Ribulose 5-phosphate

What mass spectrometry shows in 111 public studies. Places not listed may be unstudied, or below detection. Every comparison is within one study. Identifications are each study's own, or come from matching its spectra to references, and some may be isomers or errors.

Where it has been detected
• liver (Mus musculus): 9 studies
• heart (Mus musculus): 8 studies
• infected red blood cells (Plasmodium falciparum with Homo sapiens): 8 studies
• liver (Homo sapiens): 4 studies
• gastrocnemius muscle (Mus musculus): 4 studies
• cultured cells (Escherichia coli): 3 studies
• blood plasma (Mus musculus): 3 studies
• blood serum (Mus musculus): 3 studies
• liver (Rattus norvegicus): 3 studies
• kidney (Mus musculus): 2 studies
• cecal contents (Mus musculus): 2 studies
• brown adipose tissue (Mus musculus): 2 studies
• frontal cortex (Mus musculus): 2 studies
• cultured cells (Acinetobacter johnsonii): 1 study
• cultured cells (Acinetobacter radioresistens): 1 study
• bulb (Allium sativum): 1 study
• blood plasma (Bos taurus): 1 study
• uterine fluid (Bos taurus): 1 study
• whole animal (Caenorhabditis elegans): 1 study
• mother bulb (Corydalis yanhusuo): 1 study
• son bulb (Corydalis yanhusuo): 1 study
• fruit (Eriobotrya japonica): 1 study
• fruit (Fragaria x ananassa): 1 study
• latex (Hevea brasiliensis): 1 study
• MDA-MB-468 cells (Homo sapiens): 1 study
• HT-29 cells (Homo sapiens): 1 study
• PC-3 cells (Homo sapiens): 1 study
• HepG2 cells (Homo sapiens): 1 study
• blood plasma (Homo sapiens): 1 study
• monocyte-derived macrophages (Homo sapiens): 1 study
• monocyte-derived macrophages (Homo sapiens with Leishmania donovani): 1 study
• A549 cells (Homo sapiens): 1 study
• A549 cells (Homo sapiens with Rickettsia parkeri): 1 study
• SGBS adipocytes (Homo sapiens): 1 study
• rectal tumor (Homo sapiens): 1 study
• cortical organoids (Homo sapiens): 1 study
• primary tumor (Homo sapiens): 1 study
• metastatic tumor (Homo sapiens): 1 study
• JHOC-5 cells (Homo sapiens): 1 study
• U2OS cells (Homo sapiens): 1 study
• blood serum (Homo sapiens): 1 study
• CAL-51 cells (Homo sapiens): 1 study
• platelets (Homo sapiens): 1 study
• A375 cells (Homo sapiens): 1 study
• A375-VR cells (Homo sapiens): 1 study
• MDA-MB-231 cells (Homo sapiens): 1 study
• IMR-90 cells (Homo sapiens): 1 study
• HEK293 cells (Homo sapiens): 1 study
• leaf (Lactuca sativa): 1 study
• fruit (Malus domestica): 1 study
• pupa (Megachile rotundata): 1 study
• brain (Mesocricetus auratus): 1 study
• cecal contents (Mesocricetus auratus): 1 study
• cultured cells (Mortierella alpina): 1 study
• lung (Mus musculus): 1 study
• feces (Mus musculus with Clostridia): 1 study
• CD8+ T cells (Mus musculus): 1 study
• feces (Mus musculus): 1 study
• stress erythroid progenitors (Mus musculus): 1 study
• cecum (Mus musculus with microbial community): 1 study
• macrophages (Mus musculus): 1 study
• dorsal root ganglion (Mus musculus): 1 study
• cecum (Mus musculus): 1 study
• skeletal muscle (Mus musculus): 1 study
• spleen (Mus musculus): 1 study
• white adipose tissue (Mus musculus): 1 study
• amygdala (Mus musculus): 1 study
• hippocampus (Mus musculus): 1 study
• lung tumor-derived cell lines (Mus musculus): 1 study
• 3T3-L1 cells (Mus musculus): 1 study
• astrocytes (Mus musculus): 1 study
• leaf (Ocimum basilicum): 1 study
• skeletal muscle (Oryctolagus cuniculus): 1 study
• infected red blood cells (Plasmodium falciparum): 1 study
• cultured cells (Porphyromonas gingivalis): 1 study
• fruit (Prunus armeniaca): 1 study
• retina (Rattus norvegicus): 1 study
• heart (Rattus norvegicus): 1 study
• blood serum (Rattus norvegicus): 1 study
• hippocampus (Rattus norvegicus): 1 study
• right ventricle (Rattus norvegicus): 1 study
• esophageal epithelium (Rattus norvegicus): 1 study
• urine (Rattus norvegicus): 1 study
• fruit (Solanum lycopersicum): 1 study
• blood plasma (Sorex araneus): 1 study
• cultured cells (Streptococcus gordonii): 1 study
• cultured cells (Streptococcus mutans): 1 study
• cultured cells (Streptococcus oralis): 1 study
• liver (Sus scrofa): 1 study
• tadpole (Xenopus tropicalis): 1 study
• whole tadpole (Xenopus tropicalis): 1 study
• cecal contents (microbial community with Mus musculus): 1 study
• cecal microbiota (microbial community): 1 study
• feces (microbial community with Mus musculus): 1 study
• cultured cells (microbial community): 1 study

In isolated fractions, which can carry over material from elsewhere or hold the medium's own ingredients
• skeletal muscle, mitochondrial matrix (Mus musculus): 2 studies
• skeletal muscle, extramitochondrial buffer (Mus musculus): 2 studies
• cultured cells, culture medium (Acinetobacter johnsonii): 1 study
• cultured cells, culture medium (Acinetobacter radioresistens): 1 study
• skeletal muscle, mitochondria (Mus musculus): 1 study

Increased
• tamoxifen (24 h, FOXO1-ER activation) vs vehicle, in C2C12 myoblasts expressing FOXO1-estrogen receptor fusion protein: 2x (n=3)
• 4 °C vs 22 °C ambient temperature for 7 days, in cecal contents of Syrian hamsters: 1.6x (n=10)
• high dose tempol vs control, in gut microbiota isolated from the cecal contents of 6-week-old male C57BL/6J mice, incubated in vitro under anaerobic conditions: 1.9x (n=6)
• ccpA mutant vs wild type, 3 h, in Staphylococcus aureus UAMS-1 cells grown in TSB with 14 mM glucose: 1.8x (n=3)
• 7 days hindlimb immobilization vs control, in gastrocnemius muscle of 11-week-old male C57BL/6J mice: 1.6x (n=4)
• SC144 vs vehicle, both in monocrotaline rats, in right ventricular free wall of adult male rats: 1.8x (n=10)
• rosiglitazone vs no rosiglitazone, both with GW9662, in human SGBS cells differentiated into adipocytes in culture (intracellular extracts): 1.6x (n=4)
• rosiglitazone vs untreated differentiation, in human SGBS cells differentiated in culture into adipocytes: 10x (n=4)
• nitrogen deficiency vs nitrogen sufficient, both well watered, in shoots of Arabidopsis thaliana accession Col-0: 2x (n=6)
• nitrogen deficiency vs nitrogen sufficient, both well watered, in shoots of Arabidopsis thaliana accession Bur-0: 4.1x (n=7)
• nitrogen deficiency vs nitrogen sufficient, both well watered, in shoots of Arabidopsis thaliana accession Cvi-0: 1.7x (n=7)
• AP20187 24 h vs vehicle, wild-type ATF4, in human U2OS osteosarcoma cells with AP20187-dimerizable PERK: 1.8x (n=3)
• AP20187 24 h vs vehicle, ATF4 knockout, in human U2OS osteosarcoma cells with AP20187-dimerizable PERK: 1.7x (n=3)
• AP20187 4 h vs vehicle, wild-type ATF4, in human U2OS osteosarcoma cells with AP20187-dimerizable PERK: 1.5x (n=3)
• AP20187 4 h vs vehicle, ATF4 knockout, in human U2OS osteosarcoma cells with AP20187-dimerizable PERK: 1.5x (n=3)

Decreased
• Idh3b siRNA vs control siRNA, day 7 of differentiation, in mouse 3T3-L1 cells: 2.2x (n=3)
• aged vs young, in blood plasma of C57BL/6 mice: 3x (n=5)
• ampicillin vs vehicle, both with mock gavage, in cecum tissue of 8-week-old female C57BL/6J mice: 2.1x (n=5)
• MOPS rich medium vs MOPS minimal medium, growth stages pooled, in Escherichia coli BW25113 cells grown in MOPS rich medium vs Escherichia coli BW25113 cells grown in MOPS minimal medium with glucose: 3.2x (n=12)
• white-fleshed vs orange-fleshed cultivars, in fruit flesh of loquat cultivars: 2.2x (n=7)
• ischemia-reperfusion injury vs sham, in kidney of adult male C57BL/6 mice: 2.4x (n=4)
• Pseudomonas aeruginosa sepsis (18 h) vs saline infusion, in liver of pigs: 2.8x (n=9)
• Leishmania donovani infection (36 h) vs uninfected, in human monocyte-derived macrophages differentiated with M-CSF: 3.4x (n=5)
• maturity period vs expansion period, in mother bulbs of field-grown Corydalis yanhusuo: 4.8x (n=3)
• combined drought and nitrogen deficiency vs well watered nitrogen sufficient, in shoots of Arabidopsis thaliana accession Cvi-0: 1.6x (n=8)
• 20 min vs 0 min of incubation with 2.4 µM palmitic acid, in mitochondria isolated from skeletal muscle of female C57BL/6J mice, incubated in vitro with substrates: 5.6x (n=5)
• maturity period vs expansion period, in son bulbs of field-grown Corydalis yanhusuo: 2.1x (n=3)
• human IMPDH2 S160del overexpression vs uninjected, in whole stage 41 Xenopus tropicalis tadpoles: 1.7x (n=5)